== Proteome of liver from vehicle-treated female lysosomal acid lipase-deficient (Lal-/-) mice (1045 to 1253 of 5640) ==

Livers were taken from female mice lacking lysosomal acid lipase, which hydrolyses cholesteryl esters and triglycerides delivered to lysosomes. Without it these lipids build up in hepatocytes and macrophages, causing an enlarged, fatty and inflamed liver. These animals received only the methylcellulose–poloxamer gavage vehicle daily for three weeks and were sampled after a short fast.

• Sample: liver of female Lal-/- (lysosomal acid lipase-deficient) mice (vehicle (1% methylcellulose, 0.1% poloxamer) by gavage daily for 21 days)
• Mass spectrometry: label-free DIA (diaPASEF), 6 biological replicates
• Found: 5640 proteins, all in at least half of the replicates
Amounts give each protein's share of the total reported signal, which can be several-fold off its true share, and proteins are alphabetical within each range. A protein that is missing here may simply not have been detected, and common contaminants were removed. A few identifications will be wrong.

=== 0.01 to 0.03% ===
• Acaca (Acetyl-CoA carboxylase 1) [Q5SWU9]
• Acad10 (Acyl-CoA dehydrogenase family member 10) [Q8K370]
• Acbd5 (Acyl-CoA-binding domain-containing protein 5) [Q5XG73]
• Acmsd (2-amino-3-carboxymuconate-6-semialdehyde decarboxylase) [Q8R519]
• Acot9 (Acyl-coenzyme A thioesterase 9, mitochondrial) [Q9R0X4]
• Acp2 (Lysosomal acid phosphatase) [P24638]
• Acss2 (Acetyl-coenzyme A synthetase, cytoplasmic) [Q9QXG4]
• Acy3 (N-acyl-aromatic-L-amino acid amidohydrolase (carboxylate-forming)) [Q91XE4]
• Adsl (Adenylosuccinate lyase) [P54822]
• Adss2 (Adenylosuccinate synthetase isozyme 2) [P46664]
• Akr1b8 (Aldose reductase-related protein 2) [P45377]
• Akr1d1 (Aldo-keto reductase family 1 member D1) [Q8VCX1]
• Aldh5a1 (Succinate-semialdehyde dehydrogenase, mitochondrial) [Q8BWF0]
• Amdhd1 (Probable imidazolonepropionase) [Q9DBA8]
• Ap1b1 (AP-1 complex subunit beta-1) [O35643]
• Apeh (Acylamino-acid-releasing enzyme) [Q8R146]
• Apob (Apolipoprotein B-100) [E9Q414]
• Arhgap25 (Rho GTPase-activating protein 25) [Q8BYW1]
• Arl1 (ADP-ribosylation factor-like protein 1) [P61211]
• Arl8a (ADP-ribosylation factor-like protein 8A) [Q8VEH3]
• Asgr1 (Asialoglycoprotein receptor 1) [P34927]
• Atp5f1e (ATP synthase F(1) complex subunit epsilon, mitochondrial) [P56382]
• Atp5if1 (ATPase inhibitor, mitochondrial) [O35143]
• Atp6v1d (V-type proton ATPase subunit D) [P57746]
• Banf1 (Barrier-to-autointegration factor) [O54962]
• Bbox1 (Gamma-butyrobetaine dioxygenase) [Q924Y0]
• Ca1 (Carbonic anhydrase 1) [P13634]
• Cast (Calpastatin) [P51125]
• Cbr4 (3-oxoacyl-[acyl-carrier-protein] reductase) [Q91VT4]
• Cd44 (CD44 antigen) [P15379]
• Cfb (Complement factor B) [P04186]
• Cfh (Complement factor H) [P06909]
• Ckap4 (Cytoskeleton-associated protein 4) [Q8BMK4]
• Clic4 (Chloride intracellular channel protein 4) [Q9QYB1]
• Clta (Clathrin light chain A) [O08585]
• Clu (Clusterin) [Q06890]
• Coasy (Bifunctional coenzyme A synthase) [Q9DBL7]
• Col3a1 (Collagen alpha-1(III) chain) [P08121]
• Colgalt1 (Procollagen galactosyltransferase 1) [Q8K297]
• Copg1 (Coatomer subunit gamma-1) [Q9QZE5]
• Copz1 (Coatomer subunit zeta-1) [P61924]
• Coro1b (Coronin-1B) [Q9WUM3]
• Cpox (Oxygen-dependent coproporphyrinogen-III oxidase, mitochondrial) [P36552]
• Crip2 (Cysteine-rich protein 2) [Q9DCT8]
• Crot (Peroxisomal carnitine O-octanoyltransferase) [Q9DC50]
• Ctnnd1 (Catenin delta-1) [P30999]
• Ctsg (Cathepsin G) [P28293]
• Cyfip1 (Cytoplasmic FMR1-interacting protein 1) [Q7TMB8]
• Cygb (Cytoglobin) [Q9CX80]
• Cyp2a5 (Cytochrome P450 2A5) [P20852]
• Cyp2f2 (Cytochrome P450 2F2) [P33267]
• Dad1 (Dolichyl-diphosphooligosaccharide--protein glycosyltransferase subunit DAD1) [P61804]
• Dbnl (Drebrin-like protein) [Q62418]
• Ddah1 (N(G),N(G)-dimethylarginine dimethylaminohydrolase 1) [Q9CWS0]
• Ddx17 (Probable ATP-dependent RNA helicase DDX17) [Q501J6]
• Ddx21 (Nucleolar RNA helicase 2) [Q9JIK5]
• Ddx6 (Probable ATP-dependent RNA helicase DDX6) [P54823]
• Des (Desmin) [P31001]
• Dhdh (Trans-1,2-dihydrobenzene-1,2-diol dehydrogenase) [Q9DBB8]
• Dip2b (Disco-interacting protein 2 homolog B) [Q3UH60]
• Dnajc3 (DnaJ homolog subfamily C member 3) [Q91YW3]
• Dnpep (Aspartyl aminopeptidase) [Q9Z2W0]
• Dnttip2 (Deoxynucleotidyltransferase terminal-interacting protein 2) [Q8R2M2]
• Dpp3 (Dipeptidyl peptidase 3) [Q99KK7]
• Dync1i2 (Cytoplasmic dynein 1 intermediate chain 2) [O88487]
• Echdc3 (Enoyl-CoA hydratase domain-containing protein 3, mitochondrial) [Q9D7J9]
• Ehd1 (EH domain-containing protein 1) [Q9WVK4]
• Eif2s1 (Eukaryotic translation initiation factor 2 subunit 1) [Q6ZWX6]
• Eif6 (Eukaryotic translation initiation factor 6) [O55135]
• Elavl1 (ELAV-like protein 1) [P70372]
• Elmo1 (Engulfment and cell motility protein 1) [Q8BPU7]
• Eml2 (Echinoderm microtubule-associated protein-like 2) [Q7TNG5]
• Entpd5 (Ectonucleoside triphosphate diphosphohydrolase 5) [Q9WUZ9]
• Erlin2 (Erlin-2) [Q8BFZ9]
• Erp44 (Endoplasmic reticulum resident protein 44) [Q9D1Q6]
• Ethe1 (Persulfide dioxygenase ETHE1, mitochondrial) [Q9DCM0]
• Fahd1 (Oxaloacetate tautomerase FAHD1, mitochondrial) [Q8R0F8]
• Fbl (rRNA 2'-O-methyltransferase fibrillarin) [P35550]
• Fcer1g (High affinity immunoglobulin epsilon receptor subunit gamma) [P20491]
• Fermt3 (Fermitin family homolog 3) [Q8K1B8]
• Fkbp4 (Peptidyl-prolyl cis-trans isomerase FKBP4) [P30416]
• Fkbp5 (Peptidyl-prolyl cis-trans isomerase FKBP5) [Q64378]
• Galk2 (N-acetylgalactosamine kinase) [Q68FH4]
• Gamt (Guanidinoacetate N-methyltransferase) [O35969]
• Gda (Guanine deaminase) [Q9R111]
• Gdi1 (Rab GDP dissociation inhibitor alpha) [P50396]
• Get3 (ATPase GET3) [O54984]
• Gla (Alpha-galactosidase A) [P51569]
• Gmppb (Mannose-1-phosphate guanylyltransferase catalytic subunit beta) [Q8BTZ7]
• Gng12 (Guanine nucleotide-binding protein G(I)/G(S)/G(O) subunit gamma-12) [Q9DAS9]
• Gns (N-acetylglucosamine-6-sulfatase) [Q8BFR4]
• Gpd1l (Glycerol-3-phosphate dehydrogenase 1-like protein) [Q3ULJ0]
• Gpt2 (Alanine aminotransferase 2) [Q8BGT5]
• Grpel1 (GrpE protein homolog 1, mitochondrial) [Q99LP6]
• Hars1 (Histidine--tRNA ligase, cytoplasmic) [Q61035]
• Hibch (3-hydroxyisobutyryl-CoA hydrolase, mitochondrial) [Q8QZS1]
• Hk2 (Hexokinase-2) [O08528]
• Hnrnpf (Heterogeneous nuclear ribonucleoprotein F) [Q9Z2X1]
• Hnrnph2 (Heterogeneous nuclear ribonucleoprotein H2) [P70333]
• Hpcal1 (Hippocalcin-like protein 1) [P62748]
• Hrg (Histidine-rich glycoprotein) [Q9ESB3]
• Hspg2 (Basement membrane-specific heparan sulfate proteoglycan core protein) [Q05793]
• Ighg1 (Ig gamma-1 chain C region secreted form) [P01868]
• Ilk (Scaffold protein ILK) [O55222]
• Itgam (Integrin alpha-M) [P05555]
• Itih2 (Inter-alpha-trypsin inhibitor heavy chain H2) [Q61703]
• Letm1 (Mitochondrial proton/calcium exchanger protein) [Q9Z2I0]
• Lonp1 (Lon protease homolog, mitochondrial) [Q8CGK3]
• Mapk1 (Mitogen-activated protein kinase 1) [P63085]
• Me1 (NADP-dependent malic enzyme) [P06801]
• Mfge8 (Lactadherin) [P21956]
• Mgll (Monoglyceride lipase) [O35678]
• Mlycd (Malonyl-CoA decarboxylase, mitochondrial) [Q99J39]
• Mpc1 (Mitochondrial pyruvate carrier 1) [P63030]
• Mpst (3-mercaptopyruvate sulfurtransferase) [Q99J99]
• Mrpl12 (Large ribosomal subunit protein bL12m) [Q9DB15]
• Msmo1 (Methylsterol monooxygenase 1) [Q9CRA4]
• Mtdh (Protein LYRIC) [Q80WJ7]
• Mybbp1a (Myb-binding protein 1A) [Q7TPV4]
• Mydgf (Myeloid-derived growth factor) [Q9CPT4]
• Myh10 (Myosin-10) [Q61879]
• Myo1c (Unconventional myosin-Ic) [Q9WTI7]
• Naga (Alpha-N-acetylgalactosaminidase) [Q9QWR8]
• Nat8f2 (N-acetyltransferase family 8 member 2) [Q8CHQ9]
• Ncf4 (Neutrophil cytosol factor 4) [P97369]
• Ndufa5 (NADH dehydrogenase [ubiquinone] 1 alpha subcomplex subunit 5) [Q9CPP6]
• Ndufa7 (NADH dehydrogenase [ubiquinone] 1 alpha subcomplex subunit 7) [Q9Z1P6]
• Ndufa8 (NADH dehydrogenase [ubiquinone] 1 alpha subcomplex subunit 8) [Q9DCJ5]
• Ndufa9 (NADH dehydrogenase [ubiquinone] 1 alpha subcomplex subunit 9, mitochondrial) [Q9DC69]
• Ndufab1 (Acyl carrier protein, mitochondrial) [Q9CR21]
• Ndufs4 (NADH dehydrogenase [ubiquinone] iron-sulfur protein 4, mitochondrial) [Q9CXZ1]
• Ndufs5 (NADH dehydrogenase [ubiquinone] iron-sulfur protein 5) [Q99LY9]
• Npm1 (Nucleophosmin) [Q61937]
• Nqo2 (Ribosyldihydronicotinamide dehydrogenase [quinone]) [Q9JI75]
• Nsdhl (Sterol-4-alpha-carboxylate 3-dehydrogenase, decarboxylating) [Q9R1J0]
• Nsf (Vesicle-fusing ATPase) [P46460]
• Nudc (Nuclear migration protein nudC) [O35685]
• Opa1 (Dynamin-like GTPase OPA1, mitochondrial) [P58281]
• Ostf1 (Osteoclast-stimulating factor 1) [Q62422]
• P01878 (Ig alpha chain C region)
• P06330 (Ig heavy chain V region AC38 205.12)
• Pak2 (Serine/threonine-protein kinase PAK 2) [Q8CIN4]
• Parva (Alpha-parvin) [Q9EPC1]
• Pdlim5 (PDZ and LIM domain protein 5) [Q8CI51]
• Pepd (Xaa-Pro dipeptidase) [Q11136]
• Pfkp (ATP-dependent 6-phosphofructokinase, platelet type) [Q9WUA3]
• Picalm (Phosphatidylinositol-binding clathrin assembly protein) [Q7M6Y3]
• Plec (Plectin) [Q9QXS1]
• Plekhf1 (Pleckstrin homology domain-containing family F member 1) [Q3TB82]
• Plp2 (Proteolipid protein 2) [Q9R1Q7]
• Pls3 (Plastin-3) [Q99K51]
• Postn (Periostin) [Q62009]
• Ppa2 (Inorganic pyrophosphatase 2, mitochondrial) [Q91VM9]
• Prep (Prolyl endopeptidase) [Q9QUR6]
• Prkag1 (5'-AMP-activated protein kinase subunit gamma-1) [O54950]
• Prkar1a (cAMP-dependent protein kinase type I-alpha regulatory subunit) [Q9DBC7]
• Prps1 (Ribose-phosphate pyrophosphokinase 1) [Q9D7G0]
• Psma2 (Proteasome subunit alpha type-2) [P49722]
• Psmb10 (Proteasome subunit beta type-10) [O35955]
• Psmb3 (Proteasome subunit beta type-3) [Q9R1P1]
• Psmc4 (26S proteasome regulatory subunit 6B) [P54775]
• Psmd1 (26S proteasome non-ATPase regulatory subunit 1) [Q3TXS7]
• Psmd11 (26S proteasome non-ATPase regulatory subunit 11) [Q8BG32]
• Psmd12 (26S proteasome non-ATPase regulatory subunit 12) [Q9D8W5]
• Psmd9 (26S proteasome non-ATPase regulatory subunit 9) [Q9CR00]
• Ptpn1 (Tyrosine-protein phosphatase non-receptor type 1) [P35821]
• Pts (6-pyruvoyl tetrahydrobiopterin synthase) [Q9R1Z7]
• Pura (Transcriptional activator protein Pur-alpha) [P42669]
• Qars1 (Glutamine--tRNA ligase) [Q8BML9]
• Rab10 (Ras-related protein Rab-10) [P61027]
• Rab32 (Ras-related protein Rab-32) [Q9CZE3]
• Rab8a (Ras-related protein Rab-8A) [P55258]
• Ralb (Ras-related protein Ral-B) [Q9JIW9]
• Rap2b (Ras-related protein Rap-2b) [P61226]
• Rbmxl1 (RNA binding motif protein, X-linked-like-1) [Q91VM5]
• Rnpep (Aminopeptidase B) [Q8VCT3]
• Rpl37a (Large ribosomal subunit protein eL43) [P61514]
• Rps21 (Small ribosomal subunit protein eS21) [Q9CQR2]
• Rtcb (RNA-splicing ligase RtcB homolog) [Q99LF4]
• S100a13 (Protein S100-A13) [P97352]
• Samm50 (Sorting and assembly machinery component 50 homolog) [Q8BGH2]
• Sar1a (Small COPII coat GTPase SAR1A) [P36536]
• Sec63 (Translocation protein SEC63 homolog) [Q8VHE0]
• Septin4 (Septin-4) [P28661]
• Serpinb1a (Leukocyte elastase inhibitor A) [Q9D154]
• Sf3b1 (Splicing factor 3B subunit 1) [Q99NB9]
• Skp1 (S-phase kinase-associated protein 1) [Q9WTX5]
• Slc25a22 (Mitochondrial glutamate carrier 1) [Q9D6M3]
• Slc25a4 (ADP/ATP translocase 1) [P48962]
• Snrpn (Small nuclear ribonucleoprotein-associated protein N) [P63163]
• Snx12 (Sorting nexin-12) [O70493]
• Snx3 (Sorting nexin-3) [O70492]
• Sorbs3 (Vinexin) [Q9R1Z8]
• Srpra (Signal recognition particle receptor subunit alpha) [Q9DBG7]
• Ssr3 (Translocon-associated protein subunit gamma) [Q9DCF9]
• Ssr4 (Translocon-associated protein subunit delta) [Q62186]
• Stk24 (Serine/threonine-protein kinase 24) [Q99KH8]
• Stmn1 (Stathmin) [P54227]
• Stxbp3 (Syntaxin-binding protein 3) [Q60770]
• Tapbp (Tapasin) [Q9R233]
• Tbca (Tubulin-specific chaperone A) [P48428]
• Ttpa (Alpha-tocopherol transfer protein) [Q8BWP5]
• Uba5 (Ubiquitin-like modifier-activating enzyme 5) [Q8VE47]
• Uggt1 (UDP-glucose:glycoprotein glucosyltransferase 1) [Q6P5E4]
• Ugt3a2 (UDP-glucuronosyltransferase 3A2) [Q8JZZ0]
• Urod (Uroporphyrinogen decarboxylase) [P70697]
• Vav1 (Proto-oncogene vav) [P27870]
• Vwa8 (von Willebrand factor A domain-containing protein 8) [Q8CC88]
• Wars1 (Tryptophan--tRNA ligase, cytoplasmic) [P32921]